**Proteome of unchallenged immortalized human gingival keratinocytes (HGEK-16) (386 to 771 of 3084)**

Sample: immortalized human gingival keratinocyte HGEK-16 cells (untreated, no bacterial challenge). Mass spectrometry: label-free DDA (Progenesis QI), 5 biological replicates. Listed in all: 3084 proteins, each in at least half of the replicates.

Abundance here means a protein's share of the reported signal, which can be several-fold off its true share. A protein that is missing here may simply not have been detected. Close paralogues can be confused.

PPA2 (Inorganic pyrophosphatase 2, mitochondrial): 0.041%; RPS3A (Small ribosomal subunit protein eS1): 0.04%; CKAP4 (Cytoskeleton-associated protein 4): 0.04%; ABRACL (Costars family protein ABRACL): 0.04%; HNRNPA3 (Heterogeneous nuclear ribonucleoprotein A3): 0.04%; TFG (Protein TFG): 0.04%; CAPZB (Capping protein (Actin filament) muscle Z-line, beta, isoform CRA_a): 0.04%; MVP (Major vault protein): 0.04%; SLC25A6 (ADP/ATP translocase 3): 0.04%; CD9 (CD9 antigen): 0.04%; ATP5PF (ATP synthase peripheral stalk subunit F6, mitochondrial): 0.04%; HMOX2 (Heme oxygenase 2): 0.04%; LMAN1 (Protein ERGIC-53): 0.04%.
SRSF2 (Serine/arginine-rich splicing factor 2): 0.039%; PLIN3 (Perilipin-3): 0.039%; GLRX3 (Glutaredoxin-3): 0.039%; EPRS1 (Bifunctional glutamate/proline--tRNA ligase): 0.039%; EFHD2/EFHD1 (EF-hand domain-containing protein D2): 0.039%; EIF2S1 (Eukaryotic translation initiation factor 2 subunit 1): 0.039%; CDH1 (Cadherin-1): 0.039%; RRBP1/RGS22 (Ribosome-binding protein 1): 0.039%; ELAVL1 (ELAV-like protein 1): 0.039%; RBBP7 (Histone-binding protein RBBP7): 0.039%; ANXA8 (Annexin A8): 0.039%; JUP (Junction plakoglobin): 0.038%; VAPA (Vesicle-associated membrane protein-associated protein A): 0.038%.
CDC42 (Cell division control protein 42 homolog): 0.038%; DDX5 (Probable ATP-dependent RNA helicase DDX5): 0.038%; LAMC2 (Laminin subunit gamma-2): 0.038%; HADHA (Trifunctional enzyme subunit alpha, mitochondrial): 0.038%; APEX1 (DNA repair nuclease/redox regulator APEX1): 0.038%; STRAP (Serine-threonine kinase receptor-associated protein): 0.038%; SCRN1 (Secernin-1): 0.038%; B2M (Beta-2-microglobulin): 0.038%; PCMT1 (Protein-L-isoaspartate O-methyltransferase): 0.038%; OTUB1 (Ubiquitin thioesterase OTUB1): 0.037%; DUT (Deoxyuridine 5'-triphosphate nucleotidohydrolase, mitochondrial): 0.037%; VIM/NEFM (Vimentin): 0.037%; DEK (Protein DEK): 0.037%.
PDCD6 (Programmed cell death protein 6): 0.037%; CHMP4B/CHMP4C (Charged multivesicular body protein 4b): 0.037%; LAMB3 (Laminin subunit beta-3): 0.037%; COTL1 (Coactosin-like protein): 0.037%; PFDN2 (Prefoldin subunit 2): 0.037%; PRDX3 (Thioredoxin-dependent peroxide reductase, mitochondrial): 0.037%; DDX21 (Nucleolar RNA helicase 2): 0.037%; MARCKS (Myristoylated alanine-rich C-kinase substrate): 0.036%; PPP2R1A (Serine/threonine-protein phosphatase 2A 65 kDa regulatory subunit A alpha isoform): 0.036%; MAPRE1 (Microtubule-associated protein RP/EB family member 1): 0.036%; VAT1 (Synaptic vesicle membrane protein VAT-1 homolog): 0.036%; RPL14 (Large ribosomal subunit protein eL14): 0.036%; SPTAN1 (Spectrin alpha chain, non-erythrocytic 1): 0.036%.
HNRNPA1L3 (Heterogeneous nuclear ribonucleoprotein A1-like 3): 0.036%; SMS (Spermine synthase): 0.036%; NUTF2 (Nuclear transport factor 2): 0.035%; PGRMC1 (Membrane-associated progesterone receptor component 1): 0.035%; PCBP2 (Poly(rC)-binding protein 2): 0.035%; UQCRC1 (Cytochrome b-c1 complex subunit 1, mitochondrial): 0.035%; ELOC (Elongin-C): 0.035%; GSN (Gelsolin): 0.035%; RAB10 (Ras-related protein Rab-10): 0.035%; ATL3 (Atlastin-3): 0.034%; NONO (Non-POU domain-containing octamer-binding protein): 0.034%; NME1 (Nucleoside diphosphate kinase A): 0.034%; CDC37 (Hsp90 co-chaperone Cdc37): 0.034%.
LRRC59 (Leucine-rich repeat-containing protein 59): 0.034%; GNG12 (Guanine nucleotide-binding protein G(I)/G(S)/G(O) subunit gamma-12): 0.034%; CCT5 (T-complex protein 1 subunit epsilon): 0.034%; GSTO1 (Glutathione S-transferase omega-1): 0.034%; PSMD7 (26S proteasome non-ATPase regulatory subunit 7): 0.034%; PSMC1 (26S proteasome regulatory subunit 4): 0.034%; DNAJB11 (DnaJ homolog subfamily B member 11): 0.034%; EIF5B (Eukaryotic translation initiation factor 5B): 0.033%; RARS1 (Arginine--tRNA ligase, cytoplasmic): 0.033%; ACLY (ATP-citrate synthase): 0.033%; GPNMB (Transmembrane glycoprotein NMB): 0.033%; TPM1 (Tropomyosin 1 (Alpha), isoform CRA_m): 0.033%; SSR1 (Translocon-associated protein subunit alpha): 0.033%.
HSPH1 (Heat shock protein 105 kDa): 0.033%; RPS5 (Small ribosomal subunit protein uS7): 0.033%; RPL26 (Large ribosomal subunit protein uL24): 0.033%; PSMA1 (Proteasome subunit alpha type-1): 0.033%; RAC1 (Ras-related C3 botulinum toxin substrate 1): 0.033%; NDRG1 (Protein NDRG1): 0.032%; GOT2 (Aspartate aminotransferase, mitochondrial): 0.032%; KMT2C (Histone-lysine N-methyltransferase 2C): 0.032%; DBN1 (Drebrin): 0.032%; SNRPD2 (Small nuclear ribonucleoprotein Sm D2): 0.032%; SEPTIN2 (Septin-2): 0.032%; RPL36 (Large ribosomal subunit protein eL36): 0.032%; NQO1 (NAD(P)H dehydrogenase [quinone] 1): 0.032%.
HMGB3 (High mobility group protein B3): 0.032%; CD44 (CD44 antigen): 0.032%; API5 (Apoptosis inhibitor 5): 0.031%; EIF4G3 (Eukaryotic translation initiation factor 4 gamma 3): 0.031%; PSMD4 (26S proteasome non-ATPase regulatory subunit 4): 0.031%; PRPF19 (Pre-mRNA-processing factor 19): 0.031%; DDX17 (Probable ATP-dependent RNA helicase DDX17): 0.031%; VAMP3/VAMP2 (Vesicle-associated membrane protein 3): 0.031%; EIF3G (Eukaryotic translation initiation factor 3 subunit G): 0.031%; RAB1A (Ras-related protein Rab-1A): 0.031%; PSMC3 (26S proteasome regulatory subunit 6A): 0.031%; RCN1 (Reticulocalbin-1): 0.031%; NASP (Nuclear autoantigenic sperm protein): 0.031%.
COX5B (Cytochrome c oxidase subunit 5B, mitochondrial): 0.031%; PAFAH1B2 (Platelet-activating factor acetylhydrolase IB subunit alpha2): 0.031%; U2AF1 (Splicing factor U2AF 35 kDa subunit): 0.031%; BCAP31 (B-cell receptor-associated protein 31): 0.031%; PDIA4 (Protein disulfide-isomerase A4): 0.031%; SQSTM1 (Sequestosome-1): 0.031%; KHDRBS1 (KH domain-containing, RNA-binding, signal transduction-associated protein 1): 0.03%; PDAP1 (28 kDa heat- and acid-stable phosphoprotein): 0.03%; YARS1 (Tyrosine--tRNA ligase, cytoplasmic): 0.03%; KARS1 (Lysine--tRNA ligase): 0.03%; RPL5 (Large ribosomal subunit protein uL18): 0.03%; MAPK1 (Mitogen-activated protein kinase 1): 0.03%; ACSL3 (Fatty acid CoA ligase Acsl3): 0.03%.
RPL24 (Large ribosomal subunit protein eL24): 0.03%; FDPS (Farnesyl pyrophosphate synthase): 0.03%; DCD (Dermcidin): 0.029%; S100A13 (Protein S100-A13): 0.029%; UBE2I (SUMO-conjugating enzyme UBC9): 0.029%; KRT6B (Keratin, type II cytoskeletal 6B): 0.029%; ECH1 (Delta(3,5)-Delta(2,4)-dienoyl-CoA isomerase, mitochondrial): 0.029%; ACTR2 (Actin-related protein 2): 0.029%; ATP5PO (ATP synthase peripheral stalk subunit OSCP, mitochondrial): 0.029%; SEPTIN9 (Septin-9): 0.029%; RPS15 (40S ribosomal protein S15): 0.029%; EIF2S2 (Eukaryotic translation initiation factor 2 subunit 2): 0.029%; DBNL (cDNA FLJ59450, highly similar to Drebrin-like protein): 0.029%.
HSD17B10 (3-hydroxyacyl-CoA dehydrogenase type-2): 0.029%; RPL28 (Large ribosomal subunit protein eL28): 0.028%; BTF3 (Transcription factor BTF3): 0.028%; PSMA6 (Proteasome subunit alpha type-6): 0.028%; SF3A3 (Splicing factor 3A subunit 3): 0.028%; SSR4 (Translocon-associated protein subunit delta): 0.028%; DDX6 (Probable ATP-dependent RNA helicase DDX6): 0.028%; MAP4 (Microtubule-associated protein): 0.028%; TMOD3 (Tropomodulin-3): 0.028%; CLIC4 (Chloride intracellular channel protein 4): 0.028%; UBE2D2/UBE2D1 (Ubiquitin-conjugating enzyme E2 D2): 0.028%; TARS1 (Threonine--tRNA ligase 1, cytoplasmic): 0.027%; DDT (D-dopachrome decarboxylase): 0.027%.
DNAJC9 (DnaJ homolog subfamily C member 9): 0.027%; AKR1C2 (Aldo-keto reductase family 1 member C2): 0.027%; FKBP4 (Peptidyl-prolyl cis-trans isomerase FKBP4): 0.027%; HNRNPA0 (Heterogeneous nuclear ribonucleoprotein A0): 0.027%; SERBP1 (Plasminogen activator inhibitor 1 RNA-binding protein): 0.027%; SPTBN1/SPTB (Spectrin beta chain, non-erythrocytic 1): 0.027%; TXNDC12 (Thioredoxin domain-containing protein 12): 0.027%; SF3A1 (Splicing factor 3A subunit 1): 0.027%; EIF3I (Eukaryotic translation initiation factor 3 subunit I): 0.027%; ETFA (Electron transfer flavoprotein subunit alpha, mitochondrial): 0.027%; SQOR (Sulfide:quinone oxidoreductase, mitochondrial): 0.027%; VPS35 (Vacuolar protein sorting-associated protein 35): 0.027%; MTHFD1 (C-1-tetrahydrofolate synthase, cytoplasmic): 0.027%.
RPL10/RPL10L (Large ribosomal subunit protein uL16): 0.026%; STAT1 (Signal transducer and activator of transcription 1-alpha/beta): 0.026%; ATP5PB (ATP synthase peripheral stalk subunit b, mitochondrial): 0.026%; PSMC2 (26S proteasome regulatory subunit 7): 0.026%; PDCD5 (Programmed cell death protein 5): 0.026%; CRKL (Crk-like protein): 0.026%; RPS16 (Small ribosomal subunit protein uS9): 0.026%; RPL21 (Large ribosomal subunit protein eL21): 0.026%; PRKDC (DNA-dependent protein kinase catalytic subunit): 0.026%; UCHL5 (Ubiquitin carboxyl-terminal hydrolase isozyme L5): 0.026%; CTNND1 (Catenin delta-1): 0.026%; PSMD3 (26S proteasome non-ATPase regulatory subunit 3): 0.026%; SSB (Lupus La protein): 0.026%.
NUDT5 (ADP-sugar pyrophosphatase): 0.026%; PKP3 (Plakophilin-3): 0.026%; ECI2 (Enoyl-CoA delta isomerase 2): 0.026%; EWSR1 (RNA-binding protein EWS): 0.026%; DARS1 (Aspartate--tRNA ligase, cytoplasmic): 0.026%; TBCA (Tubulin-specific chaperone A): 0.025%; TMED10 (Transmembrane emp24 domain-containing protein 10): 0.025%; ERP44 (Endoplasmic reticulum resident protein 44): 0.025%; SEC61B (Protein transport protein Sec61 subunit beta): 0.025%; PRDX2 (Peroxiredoxin-2): 0.025%; RPA3 (Replication protein A 14 kDa subunit): 0.025%; IFI16 (Gamma-interferon-inducible protein 16): 0.025%; ACTR3 (Actin-related protein 3): 0.025%.
TRIM29 (Tripartite motif-containing protein 29): 0.025%; AK2 (Adenylate kinase 2, mitochondrial): 0.025%; AIMP1 (Aminoacyl tRNA synthase complex-interacting multifunctional protein 1): 0.025%; CAPN1 (Calpain-1 catalytic subunit): 0.025%; RAB14 (Ras-related protein Rab-14): 0.025%; CDV3 (Protein CDV3 homolog): 0.025%; RPRD1B (Regulation of nuclear pre-mRNA domain-containing protein 1B): 0.024%; MX1/CNTRL (Interferon-induced GTP-binding protein Mx1): 0.024%; PTPN1 (Tyrosine-protein phosphatase non-receptor type 1): 0.024%; CSNK2A1 (Casein kinase II subunit alpha): 0.024%; ATP5MG (ATP synthase F(0) complex subunit g, mitochondrial): 0.024%; PSMA3 (Proteasome subunit alpha type-3): 0.024%; TMPO (Lamina-associated polypeptide 2, isoforms beta/gamma): 0.024%.
SRP9 (Signal recognition particle 9 kDa protein): 0.024%; RPS15A (Small ribosomal subunit protein uS8): 0.024%; SND1/UBR4 (Staphylococcal nuclease domain-containing protein 1): 0.024%; UQCRB (Cytochrome b-c1 complex subunit 7): 0.024%; SUGT1 (Protein SGT1 homolog): 0.024%; RPN2 (Dolichyl-diphosphooligosaccharide--protein glycosyltransferase subunit 2): 0.024%; MAVS (Mitochondrial antiviral-signaling protein): 0.024%; MYO1B (Unconventional myosin-Ib): 0.024%; ETFB (Electron transfer flavoprotein subunit beta): 0.024%; MYOF (Myoferlin): 0.024%; FH (Fumarate hydratase, mitochondrial): 0.024%; DHCR7 (7-dehydrocholesterol reductase): 0.024%; RPL18A (Large ribosomal subunit protein eL20): 0.024%.
PPP2CB (Serine/threonine-protein phosphatase 2A catalytic subunit beta isoform): 0.024%; RBMX (RNA-binding motif protein, X chromosome): 0.024%; GNB2 (Guanine nucleotide-binding protein G(I)/G(S)/G(T) subunit beta-2): 0.024%; FKBP3 (Peptidyl-prolyl cis-trans isomerase FKBP3): 0.024%; PSMB4 (Proteasome subunit beta type-4): 0.024%; PAFAH1B1 (Platelet-activating factor acetylhydrolase IB subunit beta): 0.024%; EIF1AX/EIF1AY (Eukaryotic translation initiation factor 1A, X-chromosomal): 0.023%; ADIRF (Adipogenesis regulatory factor): 0.023%; BCL2L13 (Bcl-2-like protein 13): 0.023%; PFDN6 (Prefoldin subunit 6): 0.023%; ALCAM (CD166 antigen): 0.023%; SF3B3 (Splicing factor 3B subunit 3): 0.023%; RUVBL2 (RuvB-like 2): 0.023%.
IDH1 (Isocitrate dehydrogenase [NADP] cytoplasmic): 0.023%; SNU13 (NHP2-like protein 1): 0.023%; RBM8A (RNA-binding protein 8A): 0.023%; SGTA (Small glutamine-rich tetratricopeptide repeat-containing protein alpha): 0.023%; PSMC6 (26S proteasome regulatory subunit 10B): 0.023%; LGALS7 (Galectin-7): 0.023%; PABPC4 (Polyadenylate-binding protein 4): 0.023%; FEN1 (Flap endonuclease 1): 0.023%; PSMB2 (Proteasome subunit beta type-2): 0.023%; EIF3L (Eukaryotic translation initiation factor 3 subunit L): 0.023%; ATIC (Bifunctional purine biosynthesis protein ATIC): 0.023%; AARS1 (Alanine--tRNA ligase, cytoplasmic): 0.023%; SRSF6 (Serine/arginine-rich splicing factor 6): 0.023%.
SCARB2 (Lysosome membrane protein 2): 0.023%; DDX1 (ATP-dependent RNA helicase DDX1): 0.023%; SH3GL1 (Endophilin-A2): 0.023%; PRDX4 (Peroxiredoxin-4): 0.022%; CBX5 (Chromobox protein homolog 5): 0.022%; ISG15 (Ubiquitin-like protein ISG15): 0.022%; ATP5F1C (ATP synthase F(1) complex subunit gamma, mitochondrial): 0.022%; NPC2 (NPC intracellular cholesterol transporter 2): 0.022%; COPB1 (Coatomer subunit beta): 0.022%; COX4I1 (Cytochrome c oxidase subunit 4 isoform 1, mitochondrial): 0.022%; NARS1 (Asparagine--tRNA ligase, cytoplasmic): 0.022%; IMUP (Immortalization up-regulated protein): 0.022%; ACAT2 (Acetyl-CoA acetyltransferase, cytosolic): 0.022%.
THBS1 (Thrombospondin-1): 0.022%; DNAJB1 (DnaJ homolog subfamily B member 1): 0.022%; LAMTOR1 (Ragulator complex protein LAMTOR1): 0.022%; TUBB2A (Tubulin beta-2A chain): 0.022%; UQCRC2 (Cytochrome b-c1 complex subunit 2, mitochondrial): 0.022%; SARNP (SAP domain-containing ribonucleoprotein): 0.022%; HM13 (Signal peptide peptidase): 0.022%; FDFT1 (Squalene synthase): 0.022%; PYGB (Glycogen phosphorylase, brain form): 0.022%; SLC25A1 (Tricarboxylate transport protein, mitochondrial): 0.022%; MCM5 (DNA replication licensing factor MCM5): 0.022%; HARS1 (Histidine--tRNA ligase, cytoplasmic): 0.022%; CD63 (CD63 antigen): 0.022%.
CORO1C (Coronin-1C): 0.022%; SNRPC (U1 small nuclear ribonucleoprotein C): 0.021%; RTCB (RNA-splicing ligase RtcB homolog): 0.021%; CTNNB1 (Catenin beta-1): 0.021%; TSN (Translin): 0.021%; UBAP2L (Ubiquitin-associated protein 2-like): 0.021%; CYC1 (Cytochrome c1, heme protein, mitochondrial): 0.021%; SUPT16H (FACT complex subunit SPT16): 0.021%; FKBP2 (Peptidyl-prolyl cis-trans isomerase FKBP2): 0.021%; ADH5 (Alcohol dehydrogenase class-3): 0.021%; CAND1 (Cullin-associated NEDD8-dissociated protein 1): 0.021%; LDLR (Low-density lipoprotein receptor): 0.021%; VARS1 (Valine--tRNA ligase): 0.021%.
PDLIM5 (PDZ and LIM domain protein 5): 0.021%; TTLL12 (Tubulin--tyrosine ligase-like protein 12): 0.021%; STOM (Stomatin): 0.021%; DNAJA2 (DnaJ homolog subfamily A member 2): 0.021%; COPA (Coatomer subunit alpha): 0.021%; ETF1 (Eukaryotic peptide chain release factor subunit 1): 0.021%; MYCBP (c-Myc-binding protein): 0.021%; DYNC1H1 (Cytoplasmic dynein 1 heavy chain 1): 0.021%; HMGB2 (High mobility group protein B2): 0.021%; NUDC (Nuclear migration protein nudC): 0.021%; PSMB6 (Proteasome subunit beta type-6): 0.021%; DLST (Dihydrolipoyllysine-residue succinyltransferase component of 2-oxoglutarate dehydrogenase complex, mitochondrial): 0.021%; PYGL (Glycogen phosphorylase, liver form): 0.02%.
GLOD4 (Glyoxalase domain-containing protein 4): 0.02%; GOT1 (Aspartate aminotransferase, cytoplasmic): 0.02%; RAB5C (Ras-related protein Rab-5C): 0.02%; NUCB1 (Nucleobindin-1): 0.02%; ESYT1 (Extended synaptotagmin-1): 0.02%; SCP2 (Non-specific lipid-transfer protein): 0.02%; PDCD6IP (Programmed cell death 6-interacting protein): 0.02%; GSPT1 (Eukaryotic peptide chain release factor GTP-binding subunit ERF3A): 0.02%; ALDH7A1 (Alpha-aminoadipic semialdehyde dehydrogenase): 0.02%; UQCRFS1 (Cytochrome b-c1 complex subunit Rieske, mitochondrial): 0.02%; SLC25A24 (Mitochondrial adenyl nucleotide antiporter SLC25A24): 0.02%; TOP1 (DNA topoisomerase 1): 0.02%; ARPC5L (Actin-related protein 2/3 complex subunit 5-like protein): 0.02%.
APRT (Adenine phosphoribosyltransferase): 0.02%; H1-0 (Histone H1.0): 0.02%; LAD1 (Ladinin-1): 0.02%; CSRP1 (Cysteine and glycine-rich protein 1): 0.02%; NAMPT (Nicotinamide phosphoribosyltransferase): 0.02%; ACOT7 (Cytosolic acyl coenzyme A thioester hydrolase): 0.02%; NSUN2 (RNA cytosine C(5)-methyltransferase NSUN2): 0.02%; RCC1 (Regulator of chromosome condensation): 0.02%; PFDN5 (Prefoldin subunit 5): 0.02%; ACO2 (Aconitate hydratase, mitochondrial): 0.02%; IPO5 (Importin-5): 0.019%; HADH (Hydroxyacyl-coenzyme A dehydrogenase, mitochondrial): 0.019%; G6PD (Glucose-6-phosphate 1-dehydrogenase): 0.019%.
RAB1B (Ras-related protein Rab-1B): 0.019%; STX7 (Syntaxin-7): 0.019%; COPS8 (COP9 signalosome complex subunit 8): 0.019%; COLGALT1 (Procollagen galactosyltransferase 1): 0.019%; PUF60 (Poly(U)-binding-splicing factor PUF60): 0.019%; RAB11B (Ras-related protein Rab-11B): 0.019%; OAT (Ornithine aminotransferase, mitochondrial): 0.019%; BLVRB (Flavin reductase (NADPH)): 0.019%; LARS1 (Leucine--tRNA ligase, cytoplasmic): 0.019%; SAFB (Scaffold attachment factor B1): 0.019%; LMAN2 (Vesicular integral-membrane protein VIP36): 0.019%; PARP1 (Poly [ADP-ribose] polymerase 1): 0.019%; AKR1C3 (Aldo-keto reductase family 1 member C3): 0.019%.
CSTF2 (Cleavage stimulation factor subunit 2): 0.019%; BZW1 (Basic leucine zipper and W2 domain-containing protein 1): 0.019%; ANXA7 (Annexin A7): 0.019%; ACP1 (Low molecular weight phosphotyrosine protein phosphatase): 0.019%; DYNLRB1 (Dynein light chain roadblock-type 1): 0.019%; THRAP3 (Thyroid hormone receptor-associated protein 3): 0.019%; ARHGAP1 (Rho GTPase-activating protein 1): 0.019%; TARDBP (TAR DNA-binding protein 43): 0.019%; PPP3R1/PPP3R2 (Calcineurin subunit B type 1): 0.018%; NAPA (Alpha-soluble NSF attachment protein): 0.018%; F8W031 (DUF3456 domain-containing protein): 0.018%; GARS1 (Glycine--tRNA ligase): 0.018%; EBP (3-beta-hydroxysteroid-Delta(8),Delta(7)-isomerase): 0.018%.
SNX29 (Sorting nexin-29): 0.018%; HMGCS1 (Hydroxymethylglutaryl-CoA synthase, cytoplasmic): 0.018%; TECR (Very-long-chain enoyl-CoA reductase): 0.018%; WARS1 (Tryptophan--tRNA ligase, cytoplasmic): 0.018%; SRI (Sorcin): 0.018%; PAK2 (Serine/threonine-protein kinase PAK 2): 0.018%; TMED2 (Transmembrane emp24 domain-containing protein 2): 0.018%; RUVBL1 (RuvB-like 1): 0.018%; PSMD1 (26S proteasome non-ATPase regulatory subunit 1): 0.018%; SHMT2 (Serine hydroxymethyltransferase, mitochondrial): 0.018%; SLC16A1 (Monocarboxylate transporter 1): 0.018%; NAXE (NAD(P)H-hydrate epimerase): 0.018%; STAM (Signal transducing adapter molecule 1): 0.018%.
EHD1 (EH domain-containing protein 1): 0.018%; EGFR (Epidermal growth factor receptor): 0.018%; ECI1 (Enoyl-CoA delta isomerase 1, mitochondrial): 0.018%; UFM1 (Ubiquitin-fold modifier 1): 0.018%; NOP58 (Nucleolar protein 58): 0.018%; VPS26A (Vacuolar protein sorting-associated protein 26A): 0.018%; NANS (N-acetylneuraminate-9-phosphate synthase): 0.018%; MCFD2 (Multiple coagulation factor deficiency protein 2): 0.018%; TLN1 (Talin-1): 0.018%; G3BP2 (Ras GTPase-activating protein-binding protein 2): 0.017%; HNRNPUL2 (Heterogeneous nuclear ribonucleoprotein U-like protein 2): 0.017%; DLD (Dihydrolipoyl dehydrogenase, mitochondrial): 0.017%; SNRPA1 (U2 small nuclear ribonucleoprotein A'): 0.017%.
GPD2 (Glycerol-3-phosphate dehydrogenase, mitochondrial): 0.017%; CSDE1 (Cold shock domain-containing protein E1): 0.017%; LONP1 (Lon protease homolog, mitochondrial): 0.017%; RPL30 (60S ribosomal protein L30): 0.017%; PSMC5 (26S proteasome regulatory subunit 8): 0.017%; SORD (Sorbitol dehydrogenase): 0.017%; YAP1 (Transcriptional coactivator YAP1): 0.017%; DPP3 (Dipeptidyl peptidase 3): 0.017%; TAGLN (Transgelin): 0.017%; RBM4 (RNA-binding protein 4): 0.017%; DYNC1I2 (Cytoplasmic dynein 1 intermediate chain 2): 0.017%; PXN (Paxillin): 0.017%; SRSF11 (Serine/arginine-rich splicing factor 11): 0.017%.
HEXB (Beta-hexosaminidase subunit beta): 0.017%; PSMC4 (26S proteasome regulatory subunit 6B): 0.017%; LETM1 (Mitochondrial proton/calcium exchanger protein): 0.017%; RPL29 (Large ribosomal subunit protein eL29): 0.017%; OGDH/OGDHL (2-oxoglutarate dehydrogenase complex component E1): 0.017%; DPYSL2 (Dihydropyrimidinase-related protein 2): 0.017%; EIF3D (Eukaryotic translation initiation factor 3 subunit D): 0.017%; SNRPD3 (Small nuclear ribonucleoprotein Sm D3): 0.017%; TWF1 (Twinfilin-1): 0.017%.